== Skeletal muscle fibre proteins of brown bears during winter hibernation compared with summer activity (rows 1–312 of 624) ==

Hind-leg muscle biopsies from European brown bears were taken in winter during hibernation and in summer during the active season, and isolated fibres were compared. Hibernating bears fast for months and lower their metabolic rate while body temperature drops only a few degrees, yet they largely avoid muscle wasting. Bear proteins were identified against the American black bear reference proteome.

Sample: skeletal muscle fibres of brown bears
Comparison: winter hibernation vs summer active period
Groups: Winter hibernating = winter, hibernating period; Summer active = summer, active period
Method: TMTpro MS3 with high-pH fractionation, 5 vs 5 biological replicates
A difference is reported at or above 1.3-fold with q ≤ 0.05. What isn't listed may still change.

Of 2272 proteins tested, 284 were higher and 340 lower in “Winter hibernating” than in “Summer active”.

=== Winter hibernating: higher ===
Id	Protein id	Name	Fold change
ANKRD1	A0A452Q9T9	Ankyrin repeat domain 1	8.9×
PDK4	A0A452QPV7	Protein-serine/threonine kinase	6.1×
CIRBP	A0A452RHV0	Cold-inducible RNA-binding protein	4.9×
UCHL5	A0A452RDP6	Ubiquitin carboxyl-terminal hydrolase	4.2×
GFPT1	A0A452RQX9	Glutamine--fructose-6-phosphate transaminase (isomerizing)	4.1×
MLF2	A0A452SBT6	Myeloid leukemia factor 2	3.7×
FTL	A0A452R4J7	Ferritin	3.7×
POMP	A0A452S0T1	Proteasome maturation protein	3.4×
TSN	A0A452S732	Translin	3.3×
FTH1	A0A452QD77	Ferritin	3.3×
RASA4B	A0A452R6U9	Ras GTPase-activating protein 4	2.8×
GRN	A0A452QNT2	Granulin precursor	2.7×
MOCS3	A0A452S5A8	Adenylyltransferase and sulfurtransferase MOCS3	2.6×
A0A452RRF6	A0A452RRF6	Microtubule-associated protein	2.6×
A0A452QDX0	A0A452QDX0	Translin-associated protein X	2.6×
PDLIM3	A0A452QZ81	PDZ and LIM domain 3	2.5×
TSNAX	A0A452RF58	readthrough, TSNAX-DISC1 readthrough (NMD candidate)	2.5×
PRNP	A0A452QK25	Major prion protein	2.4×
A0A452RDG7	A0A452RDG7	Eukaryotic translation initiation factor 4 gamma 3	2.4×
FYCO1	A0A452R5G6	FYVE and coiled-coil domain-containing protein 1	2.4×
A0A452QJV2	A0A452QJV2	Ig-like domain-containing protein	2.4×
A0A452RRD3	A0A452RRD3	Microtubule-associated protein	2.3×
SYNC	A0A452QAA6	Syncoilin, intermediate filament protein	2.3×
A0A452S1Q7	A0A452S1Q7	Protein shisa-4	2.3×
LRRC2	A0A452Q9F7	Leucine rich repeat containing 2	2.3×
NCL	A0A452QM47	Nucleolin	2.3×
CSRP3	A0A452QPF9	Cysteine and glycine rich protein 3	2.3×
TPD52L2	A0A452Q873	TPD52 like 2	2.2×
NT5DC3	A0A452R3R2	5'-nucleotidase domain containing 3	2.2×
TSPAN8	A0A452R639	Tetraspanin	2.2×
H1-3	A0A452R789	H1.3 linker histone, cluster member	2.2×
PECAM1	A0A452SQY3	Platelet and endothelial cell adhesion molecule 1	2.2×
PLIN2	A0A452QBU8	Perilipin	2.1×
BOLA1	A0A452SA50	BolA family member 1	2.1×
H1-5	A0A452QLW1	H1.5 linker histone, cluster member	2.1×
TXNDC5	A0A452RRN9	Protein disulfide-isomerase	2.1×
A0A452QV88	A0A452QV88	Ig-like domain-containing protein	2.1×
A0A452R6M6	A0A452R6M6	Isoform of A0A452R6M1, Pregnancy zone protein-like	2.1×
A2M	A0A452R4E5	Isoform of A0A452R4E0, Alpha-2-macroglobulin	2.1×
BAG1	A0A452SM71	BAG family molecular chaperone regulator 1	2×
CP	A0A452QU69	Ceruloplasmin	2×
HSPB7	A0A452RIW4	Heat shock protein family B (small) member 7	2×
TEX264	A0A452S4P4	Testis expressed 264, ER-phagy receptor	2×
HMMR	A0A452SU44	Hyaluronan mediated motility receptor	2×
RAD23B	A0A452RP80	UV excision repair protein RAD23	2×
MAPK8IP3	A0A452RDI0	Mitogen-activated protein kinase 8 interacting protein 3	2×
DUSP13	A0A452RV55	Dual specificity protein phosphatase	2×
CD63	A0A452RHR1	Tetraspanin	2×
HMOX1	A0A452RKJ6	Heme oxygenase (biliverdin-producing)	2×
CDH13	A0A452QNI8	Cadherin 13	2×
BDH2	A0A452QDU5	3-hydroxybutyrate dehydrogenase 2	1.9×
ARL8B	A0A452S660	ADP ribosylation factor like GTPase 8B	1.9×
GYG1	A0A452QTV0	Glycogenin 1	1.9×
HSPA2	A0A452S1D4	Heat shock protein family A (Hsp70) member 2	1.9×
B2M	A0A452RW07	Beta-2-microglobulin	1.9×
APCS	A0A452RBJ4	Pentaxin	1.9×
AKR1B1	A0A452QIT5	Aldo-keto reductase family 1 member B	1.9×
AKAP12	A0A452SCI7	A-kinase anchoring protein 12	1.9×
A0A452Q838	A0A452Q838	Reticulocalbin-1	1.9×
THRAP3	A0A452RL39	Thyroid hormone receptor associated protein 3	1.9×
BANF1	A0A452S445	Barrier-to-autointegration factor	1.9×
AGRN	A0A452RTU4	Isoform of A0A452RTW2, Agrin	1.9×
TNKS1BP1	A0A452R7Q3	Tankyrase 1 binding protein 1	1.9×
LGALS3	A0A452RK07	Galectin	1.9×
NCBP2AS2	A0A452SFA8	NCBP2 antisense 2 (head to head)	1.9×
SUB1	A0A452Q7I0	Activated RNA polymerase II transcriptional coactivator p15	1.9×
PYGL	A0A452RC59	Alpha-1,4 glucan phosphorylase	1.9×
TMEM109	A0A452R6Q0	Transmembrane protein 109	1.8×
A0A452QZM1	A0A452QZM1	Myosin motor domain-containing protein	1.8×
CD9	A0A452SAH3	Tetraspanin	1.8×
P4HB	A0A452RQK0	Protein disulfide-isomerase	1.8×
CKAP5	A0A452SP06	Cytoskeleton associated protein 5	1.8×
SDHAF4	A0A452QEC5	Succinate dehydrogenase assembly factor 4, mitochondrial	1.8×
UBXN1	A0A452SN37	UBX domain protein 1	1.8×
SOD1	A0A452QYE4	Superoxide dismutase	1.8×
APOE	A0A452SDY7	Apolipoprotein E	1.8×
CTSZ	A0A452S8B8	Cathepsin X	1.8×
PIN1	A0A452RWS4	Peptidyl-prolyl cis-trans isomerase	1.8×
SSB	A0A452SUZ6	Small RNA binding exonuclease protection factor La	1.8×
API5	A0A452RY96	Apoptosis inhibitor 5	1.8×
H1-4	A0A452RNG5	H1.4 linker histone, cluster member	1.8×
CDH15	A0A452QQU4	Cadherin 15	1.8×
STX7	A0A452RH69	Syntaxin 7	1.8×
CLU	A0A452R7Y0	Clusterin	1.8×
ATP8A1	A0A452QUI4	Phospholipid-transporting ATPase	1.7×
KHSRP	A0A452SCG1	KH-type splicing regulatory protein	1.7×
TMEM43	A0A452RRG9	Transmembrane protein 43	1.7×
LOC123785802	A0A452RJD4	Isoform of A0A452RJD2, Membrane cofactor protein	1.7×
NUP153	A0A452RK29	Nucleoporin 153	1.7×
A0A452QE69	A0A452QE69	Aldo_ket_red domain-containing protein	1.7×
SYPL1	A0A452QS37	Synaptophysin like 1	1.7×
PLPP1	A0A452SCC8	Isoform of A0A452SCB6, Phospholipid phosphatase 1	1.7×
CMBL	A0A452SF72	Carboxymethylenebutenolidase homolog	1.7×
LAMP2	A0A452QSX2	Lysosomal associated membrane protein 2	1.7×
JSRP1	A0A452QAA5	Junctional sarcoplasmic reticulum protein 1	1.7×
FBN1	A0A452QTU6	Isoform of A0A452QTI3, Fibrillin 1	1.7×
ME1	A0A452RCW6	Isoform of A0A452RCU9, Malic enzyme	1.7×
PBXIP1	A0A452RGN4	PBX homeobox interacting protein 1	1.7×
PSME2	A0A452SFW8	Proteasome activator subunit 2	1.7×
ISCA2	A0A452QCC8	Iron-sulfur cluster assembly 2	1.7×
PTGES3	A0A452S7E6	Prostaglandin E synthase 3	1.7×
LOC123778334	A0A452RE01	Peptidyl-prolyl cis-trans isomerase	1.7×
NSFL1C	A0A452S1P9	NSFL1 cofactor	1.7×
NQO1	A0A452SVP6	NAD(P)H quinone dehydrogenase 1	1.7×
H2AX	A0A452RH99	Histone H2A	1.7×
EIF5	A0A452SNP8	Eukaryotic translation initiation factor 5	1.7×
MPRIP	A0A452QME4	Myosin phosphatase Rho interacting protein	1.7×
ANXA1	A0A452QKX3	Annexin	1.7×
LGALSL	A0A452S2M1	Galectin	1.7×
ADPRHL1	A0A452QQ40	Protein ADP-ribosylarginine hydrolase-like protein 1	1.7×
TMPO	A0A452QK00	Isoform of A0A452QJY2, Thymopoietin	1.7×
A0A452RUA3	A0A452RUA3	Microtubule-associated protein	1.7×
A0A452SS26	A0A452SS26	Multiple coagulation factor deficiency 2, ER cargo receptor complex subunit	1.7×
A0A452STC5	A0A452STC5	Myosin_tail_1 domain-containing protein	1.7×
MYCBP	A0A452RXN0	c-Myc-binding protein	1.7×
CANX	A0A452RA65	Calnexin	1.7×
PFKL	A0A452SI94	Phosphofructokinase	1.7×
GBE1	A0A452RF74	1,4-alpha-glucan branching enzyme	1.7×
AKAP8	A0A452Q8X3	A-kinase anchoring protein 8	1.6×
LAMB2	A0A452R2C6	Laminin subunit beta 2	1.6×
GLRX	A0A452R3H0	Glutaredoxin	1.6×
PSMD9	A0A452QXX1	26S proteasome non-ATPase regulatory subunit 9	1.6×
A0A452S717	A0A452S717	Isoform of A0A452S756, CD44 antigen	1.6×
VPS37C	A0A452RTE7	VPS37C subunit of ESCRT-I	1.6×
ARHGAP1	A0A452SNY1	Rho GTPase activating protein 1	1.6×
A0A452SD01	A0A452SD01	EMAP like 2	1.6×
PALM	A0A452RWH5	Paralemmin	1.6×
VARS1	A0A452R8R5	Valine--tRNA ligase	1.6×
PSMG1	A0A452QSW1	Proteasome assembly chaperone 1	1.6×
FBXO3	A0A452S8W8	F-box protein 3	1.6×
ANKRD2	A0A452R2W8	Ankyrin repeat domain 2	1.6×
PIN4	A0A452RKW2	Peptidyl-prolyl cis-trans isomerase	1.6×
MYH10	A0A452SBJ6	Myosin heavy chain 10	1.6×
A0A452SA76	A0A452SA76	Peroxiredoxin-6	1.6×
S100A11	A0A452RVX4	Protein S100	1.6×
AHCYL2	A0A452QGL1	Adenosylhomocysteinase like 2	1.6×
PFDN2	A0A452SLE8	Prefoldin subunit 2	1.6×
ALB	A0A452QRR5	Isoform of A0A452QRW5, Albumin	1.6×
SF3A1	A0A452QQT9	Splicing factor 3a subunit 1	1.6×
RCN2	A0A452RK30	Reticulocalbin 2	1.6×
ENPP4	A0A452QSF0	Bis(5'-adenosyl)-triphosphatase	1.6×
PSME1	A0A452SFN2	Proteasome activator subunit 1	1.6×
A0A452SU43	A0A452SU43	Trans-Golgi network integral membrane protein 2	1.6×
C10orf71	A0A452RMU1	Chromosome 10 open reading frame 71	1.6×
EZR	A0A452SAW9	Ezrin	1.6×
AHCY	A0A452QRL7	Adenosylhomocysteinase	1.6×
RPS27A	A0A452S067	Ubiquitin-40S ribosomal protein S27a	1.6×
MECP2	A0A452S310	Methyl-CpG binding protein 2	1.6×
ERLIN2	A0A452SEX6	Erlin	1.6×
HERC4	A0A452RYS8	HECT and RLD domain containing E3 ubiquitin protein ligase 4	1.6×
HNRNPDL	A0A452R6G0	Heterogeneous nuclear ribonucleoprotein D like	1.6×
PHPT1	A0A452QBB3	14 kDa phosphohistidine phosphatase	1.5×
VNN1	A0A452RAF7	Vanin 1	1.5×
LOC123785939	A0A452RZR9	PrdX deacylase domain-containing protein 1	1.5×
LZIC	A0A452RC26	Protein LZIC	1.5×
HPRT1	A0A452R1U7	Hypoxanthine phosphoribosyltransferase	1.5×

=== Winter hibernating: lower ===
Gene name	Protein id	Name	Fold change
GLUL	A0A452SJM7	Glutamine synthetase	7×
A0A452QDH0	A0A452QDH0	Phytanoyl-CoA dioxygenase, peroxisomal	4.9×
A0A452QK86	A0A452QK86	Phytanoyl-CoA dioxygenase, peroxisomal	4.9×
A0A452Q861	A0A452Q861	SCOT1 transferase	3.7×
ECSIT	A0A452Q8K7	Evolutionarily conserved signaling intermediate in Toll pathway, mitochondrial	3.3×
NDUFAF1	A0A452QI26	Complex I intermediate-associated protein 30, mitochondrial	3.2×
LOC123790270	A0A452QM18	SLC35A4 upstream open reading frame protein	3×
ACOX3	A0A452R8C3	Acyl-coenzyme A oxidase	3×
A0A452QYN0	A0A452QYN0	APH domain-containing protein	2.9×
CAPN3	A0A452QMI2	Isoform of A0A452QMJ7, Calpain-3	2.8×
TFRC	A0A452SWY6	Transferrin receptor protein 1	2.8×
ENDOG	A0A452RN75	Endonuclease	2.8×
TRAP1	A0A452R349	TNF receptor associated protein 1	2.7×
SCN4B	A0A452QG99	Sodium voltage-gated channel beta subunit 4	2.7×
STOML2	A0A452SGZ4	Stomatin like 2	2.7×
SESN1	A0A452Q9M7	Sestrin 1	2.7×
TIMM44	A0A452S9H6	Mitochondrial import inner membrane translocase subunit TIM44	2.6×
FUNDC2	A0A452QCR2	Isoform of A0A452QCP1, FUN14 domain containing 2	2.6×
ACSL1	A0A452RX08	Isoform of A0A452RWP2, Arachidonate--CoA ligase	2.5×
MRPS26	A0A452QTW5	Mitochondrial ribosomal protein S26	2.5×
HSDL2	A0A452QM26	Hydroxysteroid dehydrogenase like 2	2.5×
CARNMT1	A0A452R871	Carnosine N-methyltransferase	2.5×
PPID	A0A452SMN1	Peptidylprolyl isomerase D	2.5×
A0A452R2U3	A0A452R2U3	Peroxisomal enoyl-CoA hydratase/L-3-hydroxyacyl-CoA dehydrogenase	2.4×
TRAK1	A0A452QRT0	Trafficking kinesin protein 1	2.3×
MYLK2	A0A452SE02	Myosin light chain kinase 2, skeletal/cardiac muscle	2.3×
CHP1	A0A452R853	Calcineurin like EF-hand protein 1	2.3×
RILP	A0A452SWA5	Rab interacting lysosomal protein	2.3×
PPA1	A0A452QGR3	Inorganic diphosphatase	2.3×
PDPR	A0A452QDS6	Pyruvate dehydrogenase phosphatase regulatory subunit	2.2×
GSTK1	A0A452S1A1	Glutathione S-transferase kappa	2.2×
ALDH1L1	A0A452RXU4	Isoform of A0A452RY36, 10-formyltetrahydrofolate dehydrogenase	2.2×
PAK1	A0A452QNN5	Non-specific serine/threonine protein kinase	2.2×
MRPL44	A0A452QMX7	Mitochondrial ribosomal protein L44	2.2×
PTGES2	A0A452R1Z5	Prostaglandin E synthase 2	2.2×
GFM1	A0A452SPN9	Elongation factor G, mitochondrial	2.2×
GRPEL1	A0A452SCV4	GrpE protein homolog	2.2×
PC	A0A452QWG8	Pyruvate carboxylase	2.1×
TMEM11	A0A452RMH6	Transmembrane protein 11	2.1×
CENPV	A0A452QBQ3	Centromere protein V	2.1×
ACOX1	A0A452QHF9	Acyl-coenzyme A oxidase	2.1×
COMTD1	A0A452RVB4	Catechol-O-methyltransferase domain containing 1	2.1×
CARNS1	A0A452QMR2	Carnosine synthase 1	2×
CHDH	A0A452RFD5	Choline dehydrogenase	2×
COX7A2	A0A452SH60	Cytochrome c oxidase subunit 7A2	2×
MCCC1	A0A452QY45	Methylcrotonoyl-CoA carboxylase 1	2×
TIMM50	A0A452S1F9	Mitochondrial import inner membrane translocase subunit TIM50	2×
A0A452QHV4	A0A452QHV4	ECH_2 domain-containing protein	2×
SAR1B	A0A452RSP0	Secretion associated Ras related GTPase 1B	2×
ALDH4A1	A0A452STD5	Multifunctional fusion protein	2×
CTSA	A0A452R374	Carboxypeptidase	2×
MAP1LC3A	A0A452S4Z3	Microtubule associated protein 1 light chain 3 alpha	2×
PDCL3	A0A452R3E9	Phosducin like 3	2×
ACAD9	A0A452RSC8	Acyl-CoA dehydrogenase family member 9	2×
A0A452RA67	A0A452RA67	Propionate--CoA ligase	2×
TST	A0A452R2G8	Sulfurtransferase	2×
SERPINH1	A0A452QI84	Serpin H1	2×
MRPL49	A0A452R9R4	39S ribosomal protein L49, mitochondrial	2×
MRPL16	A0A452R1L1	39S ribosomal protein L16, mitochondrial	1.9×
ALDH6A1	A0A452QLT3	Aldehyde dehydrogenase 6 family member A1	1.9×
ACACB	A0A452R4C3	Acetyl-CoA carboxylase	1.9×
TPP1	A0A452SMB6	Tripeptidyl-peptidase 1	1.9×
ACSM5	A0A452RQD2	Acyl-CoA synthetase medium chain family member 5	1.9×
TOMM70	A0A452SJV5	Translocase of outer mitochondrial membrane 70	1.9×
MRPL45	A0A452SKT8	Mitochondrial ribosomal protein L45	1.9×
CDC37	A0A452RWC8	Hsp90 co-chaperone Cdc37	1.9×
DNAJA1	A0A452QGK4	DnaJ heat shock protein family (Hsp40) member A1	1.9×
AASS	A0A452RM89	Aminoadipate-semialdehyde synthase	1.9×
MRPS27	A0A452QTX0	Mitochondrial ribosomal protein S27	1.9×
MTPAP	A0A452R6G4	Mitochondrial poly(A) polymerase	1.9×
LPL	A0A452RTW6	Lipoprotein lipase	1.9×
ERGIC1	A0A452SVB5	Endoplasmic reticulum-Golgi intermediate compartment protein	1.9×
MRPL38	A0A452QHV5	Mitochondrial ribosomal protein L38	1.9×
MRPS18B	A0A452QMY3	28S ribosomal protein S18b, mitochondrial	1.9×
SMIM12	A0A452S0B3	Small integral membrane protein 12	1.9×
ACSF3	A0A452SGS5	Acyl-CoA synthetase family member 3	1.9×
MRPL53	A0A452S7D5	Mitochondrial ribosomal protein L53	1.9×
MRPL58	A0A452R3N5	Mitochondrial ribosomal protein L58	1.9×
FAM162A	A0A452RY44	Protein FAM162A	1.9×
MRPL30	A0A452RKS5	39S ribosomal protein L30, mitochondrial	1.9×
USP15	A0A452RCU5	Ubiquitin carboxyl-terminal hydrolase 15	1.9×
BCKDK	A0A452QXV4	Protein-serine/threonine kinase	1.9×
MRPL1	A0A452SDF6	Mitochondrial ribosomal protein L1	1.9×
A0A452RGU3	A0A452RGU3	Neprilysin	1.9×
ITGB1BP2	A0A452QW40	Integrin subunit beta 1 binding protein 2	1.9×
PYROXD2	A0A452S1R9	Pyridine nucleotide-disulphide oxidoreductase domain 2	1.9×
MTIF3	A0A452RYE4	Mitochondrial translational initiation factor 3	1.9×
MRPS22	A0A452R9E9	Mitochondrial ribosomal protein S22	1.8×
CLUH	A0A452RBX7	Clustered mitochondria protein homolog	1.8×
ATPAF1	A0A452QGR5	ATP synthase mitochondrial F1 complex assembly factor 1	1.8×
NDUFAF5	A0A452QN35	NADH:ubiquinone oxidoreductase complex assembly factor 5	1.8×
STYXL2	A0A452RVN0	Dual specificity phosphatase 27, atypical	1.8×
MRPL32	A0A452SMS5	Mitochondrial ribosomal protein L32	1.8×
DMAC2	A0A452R2N1	Distal membrane arm assembly complex 2	1.8×
PCBD2	A0A452RSS2	4a-hydroxytetrahydrobiopterin dehydratase	1.8×
D2HGDH	A0A452QWZ5	D-2-hydroxyglutarate dehydrogenase	1.8×
MMUT	A0A452S462	Methylmalonyl-CoA mutase, mitochondrial	1.8×
MAP2K6	A0A452S4E2	Mitogen-activated protein kinase kinase 6	1.8×
MPST	A0A452R2F1	Sulfurtransferase	1.8×
PTCD3	A0A452Q812	Pentatricopeptide repeat domain 3	1.8×
A0A452SAS5	A0A452SAS5	N-alpha-acetyltransferase 16, NatA auxiliary subunit	1.8×
HSPA9	A0A452QCM1	Stress-70 protein, mitochondrial	1.8×
PPP2R2D	A0A452R0I1	Serine/threonine-protein phosphatase 2A 55 kDa regulatory subunit B	1.8×
MRPS25	A0A452QC47	Mitochondrial ribosomal protein S25	1.8×
ALDH18A1	A0A452S775	Delta-1-pyrroline-5-carboxylate synthase	1.8×
RFTN1	A0A452S265	Raftlin, lipid raft linker 1	1.8×
PLGRKT	A0A452RKX7	Plasminogen receptor with a C-terminal lysine	1.8×
MRPS9	A0A452R9L2	Mitochondrial ribosomal protein S9	1.8×
FIS1	A0A452RN18	Fission, mitochondrial 1	1.8×
ACADSB	A0A452QU98	Acyl-CoA dehydrogenase short/branched chain	1.8×
MRPS15	A0A452S2D7	28S ribosomal protein S15, mitochondrial	1.8×
MRPL41	A0A452RC42	Mitochondrial ribosomal protein L41	1.8×
PTPMT1	A0A452Q895	Protein tyrosine phosphatase mitochondrial 1	1.8×
A0A452SJH1	A0A452SJH1	Methylcrotonoyl-CoA carboxylase	1.8×
SUCLA2	A0A452QE40	Succinate--CoA ligase	1.8×
DCAF7	A0A452R1U8	DDB1 and CUL4 associated factor 7	1.8×
MRPL22	A0A452RYC5	39S ribosomal protein L22, mitochondrial	1.8×
MRPL12	A0A452RQ19	Mitochondrial ribosomal protein L12	1.8×
AMACR	A0A452QDA4	Alpha-methylacyl-CoA racemase	1.8×
TUFM	A0A452QAR6	Elongation factor Tu	1.7×
FLII	A0A452R4V3	FLII actin remodeling protein	1.7×
OAT	A0A452QNM7	Ornithine aminotransferase	1.7×
ABCF1	A0A452QU25	ATP binding cassette subfamily F member 1	1.7×
MRPL50	A0A452S4Y0	39S ribosomal protein L50, mitochondrial	1.7×
PDP1	A0A452SEJ5	Pyruvate dehyrogenase phosphatase catalytic subunit 1	1.7×
MRPL3	A0A452Q8M7	Mitochondrial ribosomal protein L3	1.7×
HRG	A0A452RLF2	Histidine rich glycoprotein	1.7×
MRPS16	A0A452QKQ6	Mitochondrial ribosomal protein S16	1.7×
SNX5	A0A452SLW2	Sorting nexin	1.7×
TXLNB	A0A452RTT7	Taxilin beta	1.7×
MAP2K3	A0A452RMP1	Mitogen-activated protein kinase kinase 3	1.7×
PNPT1	A0A452RWA0	Polyribonucleotide nucleotidyltransferase	1.7×
DBT	A0A452RRG1	Dihydrolipoamide acetyltransferase component of pyruvate dehydrogenase complex	1.7×
NDUFB8	A0A452RUU4	NADH dehydrogenase [ubiquinone] 1 beta subcomplex subunit 8, mitochondrial	1.7×
MRPL20	A0A452RBR3	39S ribosomal protein L20, mitochondrial	1.7×
MMAA	A0A452QDW7	Metabolism of cobalamin associated A	1.7×
COQ6	A0A452QK29	Ubiquinone biosynthesis monooxygenase COQ6, mitochondrial	1.7×
NDUFB4	A0A452QL64	NADH dehydrogenase [ubiquinone] 1 beta subcomplex subunit 4	1.7×
CDC34	A0A452QUZ5	Cell division cycle 34	1.7×
SUOX	A0A452RHM4	Sulfite oxidase	1.7×
DNM1L	A0A452RGP1	Dynamin-1-like protein	1.7×
MRPL47	A0A452QTU1	Mitochondrial ribosomal protein L47	1.7×
LRPPRC	A0A452SC02	Leucine rich pentatricopeptide repeat containing	1.7×
ACBD5	A0A452R0S2	Acyl-CoA-binding domain-containing protein 5	1.7×
MRPL11	A0A452RIK8	Mitochondrial ribosomal protein L11	1.7×
MRPL42	A0A452SL08	Mitochondrial ribosomal protein L42	1.7×
PLIN4	A0A452RY50	Perilipin 4	1.7×
TAF15	A0A452QK31	TATA-box binding protein associated factor 15	1.7×
CHCHD10	A0A452R571	Isoform of A0A452R595, Coiled-coil-helix-coiled-coil-helix domain containing 10	1.7×
DNAJA3	A0A452QK42	DnaJ heat shock protein family (Hsp40) member A3	1.7×
ADHFE1	A0A452QX22	Hydroxyacid-oxoacid transhydrogenase, mitochondrial	1.7×
COA3	A0A452RCX6	Cytochrome c oxidase assembly factor 3	1.7×
FAM210A	A0A452QEC7	Family with sequence similarity 210 member A	1.6×
A0A452R3Y6	A0A452R3Y6	FERM domain containing 3	1.6×
USP24	A0A452RU04	Ubiquitinyl hydrolase 1	1.6×
BAG2	A0A452RDL1	BAG cochaperone 2	1.6×

PDK4, which blocks pyruvate entry into mitochondrial oxidation, rises about sixfold in winter, in line with a shift away from carbohydrate use, and cold-inducible RNA-binding protein (CIRBP) also increases. Glutamine synthetase falls sevenfold, and several mitochondrial and peroxisomal enzymes such as phytanoyl-CoA dioxygenase, SCOT1 and ACOX3 are lower. Haptoglobin, the largest increase, and other plasma-type proteins such as apolipoproteins and PZP may partly reflect extracellular fluid carried with the fibres, not fibre content alone.